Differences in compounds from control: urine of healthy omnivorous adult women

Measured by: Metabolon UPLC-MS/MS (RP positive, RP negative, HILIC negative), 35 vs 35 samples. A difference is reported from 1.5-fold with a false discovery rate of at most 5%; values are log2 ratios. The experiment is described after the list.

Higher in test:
- Daidzein 7-O-glucuronide | +3.5
- 4-Ethylphenol glucuronide | +3.3
- N-Acetyl-S-allylcysteine | +3.2
- Daidzein sulfate | +3.1
- 4-Ethylphenyl sulfate | +3.0
- N-Acetylalliin | +2.7
- Naringenin 7-glucuronide | +2.7
- Alliin | +2.3
- Thymol sulfate | +2.0
- 3,5-Dihydroxybenzoic acid | +1.5
- 4-Vinylphenol sulfate | +1.4
- 4-Acetylphenyl sulfate | +1.4
- N-Methyltaurine | +1.4
- 2-Aminophenol sulfate | +1.4
- Pregnenetriol sulfate (tentative) | +1.3
- 2-Acetamidophenol sulfate | +1.1
- Hydroquinone sulfate | +1.1
- 2-Oxo-1-pyrrolidinepropionic acid | +1.0
- Vanillic acid | +1.0
- Indolepropionylglycine | +1.0
- Raffinose | +1.0
- Oxalic acid | +0.9
- 16alpha-Hydroxy-DHEA 3-sulfate | +0.8
- trans-2-Hexenoylglycine | +0.8
- 3-Hydroxypropylmercapturic acid | +0.7
- Trigonelline | +0.7
- N-Methyl-GABA | +0.7
- S-Methylcysteine | +0.7
- Citric acid | +0.7
- N-delta-Acetylornithine | +0.7
- N2,N5-Diacetylornithine | +0.7
- Ribulose or Xylulose | +0.7
- 2,6-Dihydroxybenzoic acid | +0.7
- 2,3-Dimethylsuccinic acid | +0.6
- Allantoin | +0.6

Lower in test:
- 5-Acetylamino-6-formylamino-3-methyluracil | -5.9
- Theobromine | -5.3
- 3-Methylxanthine | -5.0
- 7-Methylxanthine | -4.6
- 1,3,7-Trimethyluric acid | -4.4
- 3,7-Dimethyluric acid | -4.4
- 1,7-Dimethyluric acid | -4.3
- 3-Methyluric acid (tentative) | -4.2
- 3-Methylhistidine | -3.9
- 5-Acetylamino-6-amino-3-methyluracil | -3.8
- N-Acetyl-3-methylhistidine (tentative) | -3.6
- 1,3-Dimethyluric acid | -3.6
- Theophylline | -3.5
- 7-Methyluric acid | -3.3
- 1-Methyl-5-imidazoleacetic acid | -2.7
- 1-Methylxanthine | -2.7
- Paraxanthine | -2.6
- Caffeine | -2.6
- Anserine | -2.4
- Ethyl glucuronide | -2.3
- Quinic acid | -1.9
- CAR 3:0 | -1.7
- beta-Guanidinopropionic acid | -1.6
- 1-Methyluric acid | -1.6
- Indoleacetylcarnitine (tentative) | -1.5
- 5-Hydroxymethyl-2-furoic acid | -1.5
- 2,3-Dihydroxyisovaleric acid | -1.5
- 5-Hydroxymethyl-2-furoylcarnitine (tentative) | -1.2
- Gentisic acid 5-glucoside | -1.2
- 3-Hydroxyphenylacetylcarnitine | -1.2
- 2-Ethylphenyl sulfate | -1.2
- Phenethylamine | -1.2
- CAR 2:0 | -1.1
- Enterolactone | -1.1
- 3-Acetylphenol sulfate | -1.1
- 3-Methylcatechol sulfate | -1.0
- 4-Methylguaiacol sulfate | -1.0
- 2,4-Dimethylphenol sulfate or 2,5-Dimethylphenol sulfate | -1.0
- Carnitine | -1.0
- 3-Hydroxypyridine sulfate | -0.9
- 2-Furoylcarnitine | -0.9
- CAR 5:0 | -0.9
- Cyclo(Gly-Pro) | -0.9
- N-Acetylhistidine | -0.9
- 5-Aminovaleric acid betaine | -0.8
- Tyramine O-sulfate | -0.8
- 4-Methylcatechol sulfate | -0.8
- 4-Hydroxyphenylacetoylcarnitine | -0.7
- Methylurea | -0.6
- CAR 4:0 | -0.6
- Isovalerylglycine | -0.6

What differed: 4-day vegetarian diet vs habitual omnivorous diet. Healthy omnivorous women switched for four days to a prescribed vegetarian menu that removed all meat, fish, poultry, eggs and dairy. Fasting morning urine was collected from the same women before and after the switch and profiled by untargeted mass spectrometry. Because the same people were sampled twice, differences mainly reflect what was eaten.

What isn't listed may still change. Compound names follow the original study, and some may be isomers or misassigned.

Markers of meat intake fell sharply, including 3-methylhistidine, its N-acetyl derivative and anserine, which come from muscle of meat and fish. Plant-derived compounds rose, such as soy isoflavone conjugates (daidzein glucuronide and sulfate) and garlic sulfur compounds (alliin, N-acetylalliin, N-acetyl-S-allylcysteine). The very large drops in caffeine, theobromine and their methylxanthine and uric acid metabolites, and in ethyl glucuronide, probably reflect the absence of coffee, tea, chocolate and alcohol from the controlled menus rather than the removal of animal foods.